== Rattus norvegicus Ces2h Carboxylic ester hydrolase ==

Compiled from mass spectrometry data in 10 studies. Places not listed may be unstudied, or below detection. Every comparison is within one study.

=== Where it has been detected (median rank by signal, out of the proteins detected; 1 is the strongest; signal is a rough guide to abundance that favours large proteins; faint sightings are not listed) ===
- liver | #1400 of 3900 (6 studies, 540 to 2400)
- primary hepatocytes | #1300 of 2200 (1 study)
- glomerulus | #2500 of 6200 (1 study)
- kidney | #2900 of 7300 (3 studies, 1400 to 3600)
- kidney tubules | #2800 of 5900 (1 study)

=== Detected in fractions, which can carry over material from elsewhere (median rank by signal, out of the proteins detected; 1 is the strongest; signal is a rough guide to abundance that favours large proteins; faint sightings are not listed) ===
- liver, microsomes | #360 of 5400 (1 study)

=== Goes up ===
- low-dose disulfiram vs control diet — liver of adult male Sprague-Dawley rats fed a standard diet — 2-fold (n=8)
- high-dose disulfiram vs control diet — liver of adult male Sprague-Dawley rats fed a standard diet — 2.5-fold (n=8)